# TMSB10 (Thymosin beta-10), Homo sapiens (entries 1 to 267 of 802)

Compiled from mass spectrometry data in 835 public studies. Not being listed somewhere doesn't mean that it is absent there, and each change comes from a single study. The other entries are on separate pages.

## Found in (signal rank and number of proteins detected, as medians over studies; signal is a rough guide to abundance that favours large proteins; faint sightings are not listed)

neurons | #11 of 5800 (1 study)
double-positive cells | #12 of 5800 (1 study)
bone marrow mesenchymal progenitor cells | #11 of 3500 (1 study)
tumor interstitial fluid | #9 of 2200 (1 study)
melanoma tumor | #10 of 2700 (1 study)
IMR-32 cells | #12 of 3200 (1 study)
telencephalic organoids | #17 of 5900 (1 study)
SEM cells | #20 of 8100 (1 study)
QH cells | #14 of 3500 (1 study)
colon cancer cells | #20 of 6100 (1 study)
adipose-derived stem cells | #17 of 3100 (1 study)
A549-ACE2 cells | #24 of 5700 (1 study)
lymphoma cell lines | #33 of 9100 (1 study)
HK-2 cells | #24 of 4600 (2 studies, 7 to 40)
KGN cells | #23 of 4100 (3 studies, 20 to 120)
SK-BR-3 cells | #26 of 4500 (2 studies, 23 to 29)
Mast97 cells | #38 of 8700 (1 study)
HGEK-16 gingival keratinocytes (Homo sapiens with Aggregatibacter aphrophilus with Aggregatibacter actinomycetemcomitans) | #24 of 3300 (1 study)
LN-18 cells | #22 of 2300 (1 study)
BT40 cells | #33 of 4600 (1 study)
HGEK-16 gingival keratinocytes (Homo sapiens with Aggregatibacter actinomycetemcomitans) | #29 of 3300 (1 study)
HGEK-16 gingival keratinocytes (Homo sapiens with Aggregatibacter aphrophilus) | #29 of 3300 (1 study)
HGEK-16 gingival keratinocytes | #28 of 3100 (1 study)
frontal lobe | #28 of 3000 (1 study)
A549-ACE2 cells (Homo sapiens with Severe acute respiratory syndrome coronavirus 2) | #39 of 5700 (1 study)
A549-ACE2 cells (Homo sapiens with Severe acute respiratory syndrome-related coronavirus) | #40 of 5700 (1 study)
skin organoid epidermis | #45 of 7100 (1 study)
MAST109 cells | #52 of 8700 (1 study)
monocyte-derived dendritic cells | #29 of 2100 (1 study)
liver spheroids | #50 of 5900 (1 study)
OPM-2 cells | #63 of 8100 (1 study)
HPDE cells | #36 of 2500 (1 study)
amygdala | #30 of 1700 (1 study)
hESC-derived organoids | #64 of 7200 (1 study)
ALL-SIL cells | #44 of 3300 (1 study)
SK-MEL-239 cells | #53 of 4700 (1 study)
NCI-H1650 cells | #45 of 3300 (1 study)
NLF cells | #47 of 3600 (1 study)
PANC-1 and stellate cell co-culture | #37 of 2200 (1 study)
lung microvascular endothelial cells | #54 of 4600 (1 study)
circulating osteoprogenitor cells | #43 of 2900 (1 study)
testicular peritubular cells | #28 of 1200 (1 study)
LP-1 cells | #75 of 8100 (1 study)
endothelial colony forming cells | #76 of 8300 (1 study)
cortical neurons | #39 of 2200 (1 study)
epidermal keratinocytes | #31 of 1300 (1 study)
menstrual blood-derived mesenchymal stem cells | #31 of 1300 (1 study)
umbilical vein endothelial cells | #65 of 5400 (5 studies, 21 to 350)
CuFi-5 cells | #54 of 3700 (1 study)
SK-N-BE(2)-C cells | #63 of 4700 (1 study)
HEK293 Flp-In cells | #86 of 8400 (1 study)
HUVEC-CS cells | #74 of 5900 (1 study)
myotubes | #49 of 2500 (1 study)
iPSC-derived midbrain progenitor cells | #84 of 6700 (1 study)
EA.hy926 cells | #92 of 7900 (2 studies, 56 to 130)
ECRF24 cells | #60 of 3300 (1 study)
lung endothelial cells | #97 of 8500 (1 study)
HSB-2 cells | #63 of 3300 (1 study)
CD3+ T cells | #61 of 3100 (1 study)
SW1990 cells | #92 of 7000 (1 study)
BeWo b30 cells | #72 of 4000 (1 study)
pancreatic stellate cells | #37 of 1000 (1 study)
KCNR cells | #110 of 8700 (1 study)
cardiac endothelial cells | #110 of 8400 (1 study)
143B cells | #84 of 4500 (1 study)
liver endothelial cells | #120 of 8400 (1 study)
myoblasts (Homo sapiens with Zika virus) | #72 of 3300 (1 study)
Caki-1 cells | #59 of 2200 (3 studies, 25 to 480)
MCF10A cells | #74 of 3400 (7 studies, 38 to 4400)
kidney endothelial cells | #120 of 8500 (1 study)
conventional CD4+ T cells | #71 of 3000 (1 study)
blood outgrowth endothelial cells | #120 of 8300 (1 study)
SK-OV-3 cells | #69 of 2800 (4 studies, 27 to 1500)
brain endothelial cells | #120 of 8500 (1 study)
regulatory T cells | #74 of 3100 (1 study)
ACHN cells | #79 of 3400 (1 study)
peripheral blood mononuclear cells | #110 of 6500 (2 studies, 19 to 200)
B-ALL cells | #59 of 1800 (1 study)
myoblasts | #81 of 3400 (1 study)
BEAS-2B cells | #71 of 2500 (1 study)
BJ-5ta cells | #120 of 6400 (1 study)
AGS cells | #110 of 5300 (3 studies, 90 to 320)
Panc-1 cells | #120 of 5900 (6 studies, 29 to 410)
BT-474 cells | #140 of 8000 (2 studies, 46 to 240)
SW48 cells | #93 of 3400 (1 study)
K cells | #8 of 23 (1 study)
LS174T cells | #100 of 3500 (1 study)
dental pulp stem cells | #110 of 4400 (1 study)
CD34+ hematopoietic stem/progenitor cells | #140 of 7000 (1 study)
bronchial epithelial cells | #100 of 3600 (2 studies, 14 to 200)
meibomian gland carcinoma cells | #110 of 3800 (1 study)
peripheral blood leukocytes | #110 of 4100 (1 study)
RPE1 cells | #99 of 3000 (3 studies, 47 to 150)
differentiated SH-SY5Y cells | #67 of 1300 (1 study)
BE(2)-C cells | #110 of 3500 (1 study)
MD55A3 cells | #160 of 7700 (1 study)
Huh7 xenograft tumor (Homo sapiens with Mus musculus) | #130 of 4400 (1 study)
neural stem cell spheroids | #100 of 2600 (1 study)
MelJuSo cells | #160 of 6700 (1 study)
jejunum | #26 of 160 (1 study)
CD4+ T cells | #110 of 2700 (5 studies, 37 to 1900)
dermal fibroblasts | #160 of 5400 (6 studies, 5 to 390)
ovarian tumor | #200 of 8100 (2 studies, 71 to 330)
pancreatic cancer cells | #180 of 6300 (1 study)
CD8+ T cells | #86 of 1400 (2 studies, 33 to 140)
H226 cells | #130 of 3100 (1 study)
aortic endothelial cells | #190 of 6100 (2 studies, 100 to 270)
HSMM-C3 cells | #160 of 4100 (1 study)
SKOV3-IP1 cells | #190 of 6300 (1 study)
LM3 cells | #180 of 5300 (1 study)
alveolar type 2 epithelial cells | #130 of 2600 (1 study)
endometrial stromal cells | #91 of 1300 (1 study)
bronchial epithelial cells (Homo sapiens with Severe acute respiratory syndrome coronavirus 2) | #190 of 5400 (1 study)
pheochromocytoma cells | #160 of 3600 (1 study)
3D intestinal model (Homo sapiens with Entamoeba histolytica) | #92 of 1200 (1 study)
CFPAC-1 cells | #120 of 2300 (1 study)
skin fibroblasts | #180 of 4400 (7 studies, 50 to 3200)
bronchial epithelial cells (Homo sapiens with Severe acute respiratory syndrome-related coronavirus) | #200 of 5400 (1 study)
ascending colon | #130 of 2300 (1 study)
RD cells | #240 of 7700 (2 studies, 140 to 330)
3D intestinal model | #89 of 1100 (1 study)
U2OS cells | #230 of 6600 (11 studies, middle half 160 to 1300)
activated CD4+ T cells | #160 of 3400 (1 study)
KARPAS-45 cells | #160 of 3400 (1 study)
oral squamous cell carcinoma tissue | #120 of 1700 (1 study)
neural progenitor cells | #180 of 4000 (4 studies, 43 to 840)
Jurkat cells | #230 of 6000 (14 studies, middle half 140 to 510)
tumor-associated macrophages | #200 of 4700 (2 studies, 120 to 280)
DLD-1 cells | #190 of 4200 (6 studies, 84 to 4800)
HFE cells | #120 of 1700 (1 study)
NUGC cells | #140 of 2200 (1 study)
NBL-S cells | #190 of 3900 (1 study)
subplate | #88 of 830 (1 study)
SK-N-SH cells | #180 of 3300 (1 study)
tonsil | #220 of 5000 (1 study)
SU-DIPGXIII cells | #160 of 2600 (1 study)
T24 cells | #250 of 6100 (2 studies, 190 to 300)
SK-N-SH cells (Homo sapiens with Japanese encephalitis virus) | #180 of 3200 (1 study)
lung | #170 of 2800 (6 studies, 20 to 400)
DKFZ-BT40 cells | #250 of 5600 (1 study)
colorectal tumor | #230 of 5100 (4 studies, 120 to 470)
cholangiocytes | #280 of 7500 (1 study)
OV81.2 cells | #280 of 7200 (1 study)
SUIT-2 cells | #170 of 2500 (1 study)
SK-N-SH cells (Homo sapiens with West Nile virus) | #190 of 3200 (1 study)
HPAF-II cells | #210 of 3800 (2 studies, 58 to 360)
OCI cells | #180 of 2900 (1 study)
MIA PaCa-2 cells | #250 of 5100 (7 studies, 16 to 3200)
PL45 cells | #170 of 2500 (1 study)
HMC3 cells | #310 of 8100 (2 studies, 160 to 460)
neutrophils | #210 of 3800 (2 studies, 72 to 360)
AC16 cells | #280 of 6500 (2 studies, 250 to 320)
high-grade glioma | #210 of 3500 (2 studies, 180 to 240)
glioblastoma tumor | #200 of 3100 (1 study)
blastocyst | #280 of 5800 (1 study)
lentoid bodies | #340 of 8700 (1 study)
Caki-2 cells | #170 of 2100 (2 studies, 67 to 270)
HFF-1 cells (Homo sapiens with Human betaherpesvirus 5) | #270 of 5100 (1 study)
GAMG cells | #330 of 7400 (1 study)
colon goblet cells | #320 of 6800 (1 study)
monocyte-derived macrophages | #300 of 5700 (6 studies, 5 to 770)
HPAC cells | #260 of 4300 (2 studies, 160 to 360)
N/TERT keratinocytes | #280 of 4700 (1 study)
stem cell-derived islets | #280 of 4700 (1 study)
HCT116 cells | #310 of 5700 (24 studies, middle half 120 to 1700)
astrocytes | #200 of 2400 (1 study)
NT2 cells | #330 of 6100 (2 studies, 1 to 650)
P12-ICHIKAWA cells | #240 of 3300 (1 study)
MOLT-16 cells | #240 of 3400 (1 study)
bone marrow mesenchymal stromal cells | #330 of 5800 (1 study)
lung adenocarcinoma cells | #360 of 7100 (2 studies, 59 to 660)
NT2-D1 cells | #300 of 5000 (1 study)
synovial fibroblasts | #330 of 6000 (1 study)
pancreatic tumor | #330 of 5700 (2 studies, 150 to 520)
OVCAR-3 cells | #380 of 7300 (3 studies, 11 to 750)
thyroid gland | #280 of 4000 (3 studies, 180 to 370)
tear fluid | #220 of 2400 (5 studies, 110 to 1200)
induced regulatory T cells | #260 of 3500 (1 study)
BxPC-3 cells | #220 of 2400 (1 study)
cerebellar cortex | #130 of 790 (1 study)
bronchoalveolar lavage fluid (Homo sapiens with Severe acute respiratory syndrome coronavirus 2) | #130 of 720 (1 study)
cerebellar white matter | #140 of 890 (1 study)
H441 cells | #360 of 5500 (2 studies, 340 to 380)
microglia | #420 of 7200 (1 study)
lateral ganglionic eminence | #140 of 770 (1 study)
HK-2 cells (Homo sapiens with Severe acute respiratory syndrome coronavirus 2) | #330 of 4300 (1 study)
THP-1 cells | #330 of 4000 (7 studies, 52 to 3500)
tear fluid and conjunctival cells | #170 of 1100 (1 study)
pluripotent stem cells | #400 of 5600 (1 study)
AsPC-1 cells | #300 of 3200 (2 studies, 72 to 530)
AC16 cells (Homo sapiens with Severe acute respiratory syndrome coronavirus 2) | #350 of 4400 (1 study)
SK-N-SH cells (Homo sapiens with Severe acute respiratory syndrome coronavirus 2) | #360 of 4600 (1 study)
brain microvascular endothelial cells | #370 of 4900 (5 studies, 190 to 1300)
bronchoalveolar lavage fluid | #200 of 1400 (2 studies, 100 to 300)
KMS-34 cells | #370 of 4700 (1 study)
A549 cells | #420 of 6100 (19 studies, middle half 200 to 2400)
PEO1 cells | #430 of 6300 (1 study)
Capan-2 cells | #330 of 3700 (2 studies, 170 to 490)
intestine | #270 of 2400 (2 studies, 69 to 470)
spinal cord | #160 of 820 (1 study)
PSN1 cells | #520 of 8900 (1 study)
H9 embryonic stem cells | #380 of 4600 (1 study)
A549 cells (Homo sapiens with Influenza A virus) | #460 of 6600 (2 studies, 440 to 470)
A-498 cells | #410 of 5300 (2 studies, 78 to 750)
LX-2 cells | #490 of 7300 (2 studies, 10 to 960)
glioblastoma | #340 of 3600 (3 studies, 85 to 5800)
MCF-7 cells | #370 of 4200 (17 studies, middle half 150 to 1400)
RCC4 cells | #460 of 6300 (1 study)
SW620 cells | #340 of 3500 (3 studies, 130 to 4600)
Huh7 cells | #410 of 5100 (6 studies, 35 to 4500)
bone marrow leukemic blasts | #270 of 2200 (1 study)
RH36 cells | #380 of 4300 (1 study)
dorsal subventricular zone | #160 of 770 (1 study)
low-grade serous ovarian carcinoma cell lines | #440 of 5500 (1 study)
HPNE cells | #420 of 4900 (1 study)
ocular surface | #240 of 1600 (1 study)
T-ALL cells | #280 of 2100 (1 study)
C3A cells | #360 of 3400 (1 study)
HaCaT cells | #320 of 2700 (6 studies, 8 to 1100)
RS4;11 cells | #470 of 5800 (1 study)
subcutaneous adipose tissue | #370 of 3600 (2 studies, 220 to 530)
iPSC-derived midbrain dopaminergic neurons | #510 of 6800 (2 studies, 67 to 960)
Kasumi-1 cells | #350 of 3000 (1 study)
BLM cells | #560 of 7700 (1 study)
OCI-AML3 cells | #430 of 4500 (2 studies, 240 to 620)
gastric cancer cell lines | #560 of 7500 (1 study)
colon organoids | #570 of 7500 (1 study)
cultured adipocytes | #510 of 6000 (1 study)
MV4-11 cells | #550 of 6700 (5 studies, 230 to 1300)
pluripotent stem cell-derived neurons | #430 of 4100 (1 study)
SK-N-BE(2) cells | #550 of 6600 (2 studies, 400 to 700)
AMO-1 cells | #430 of 3900 (2 studies, 49 to 800)
oral squamous cell carcinoma | #460 of 4600 (1 study)
endometrium | #440 of 4000 (1 study)
colon | #460 of 4400 (5 studies, 80 to 1700)
LOUCY cells | #420 of 3600 (1 study)
EOL-1 cells | #530 of 5900 (1 study)
WM239A cells | #600 of 7200 (1 study)
medial ganglionic eminence | #200 of 760 (1 study)
striatum | #200 of 840 (1 study)
spleen | #400 of 3200 (1 study)
PEER cells | #410 of 3400 (1 study)
pancreatic cancer cell lines | #420 of 3500 (1 study)
follicular fluid | #220 of 980 (1 study)
MRC-5 cells | #500 of 4700 (2 studies, 110 to 880)
U-87 MG cells | #520 of 5200 (4 studies, 300 to 1500)
HFF-1 cells | #500 of 4700 (4 studies, 150 to 2100)
OCI-AML2 cells | #380 of 2700 (1 study)
HepaRG cells | #350 of 2200 (3 studies, 160 to 1400)
NCI-H1975 cells | #670 of 7900 (1 study)
HT-29 cells | #650 of 7500 (5 studies, 110 to 2600)
esophagus | #480 of 4100 (2 studies, 53 to 910)
bile duct | #520 of 4600 (1 study)
breast tumor | #490 of 4100 (5 studies, 63 to 2500)
intermediate monocytes | #490 of 4100 (1 study)
Ewing sarcoma cells | #660 of 7300 (1 study)
liver | #540 of 4800 (7 studies, 150 to 3500)
keratinocytes | #500 of 4100 (4 studies, 6 to 1300)
SH-SY5Y cells | #670 of 7300 (12 studies, middle half 140 to 1300)
Hs 766T cells | #410 of 2700 (1 study)
CD4+CCR6+ T cells | #560 of 5000 (1 study)
HEK293T cells | #600 of 5800 (21 studies, middle half 370 to 1900)
frontal cortex | #580 of 5300 (2 studies, 380 to 780)
SW480 and SW620 cells | #490 of 3700 (1 study)
HPB-ALL cells | #460 of 3200 (1 study)
patient-derived glioblastoma cells | #530 of 4100 (1 study)
OVCAR-8 cells | #660 of 6000 (3 studies, 23 to 810)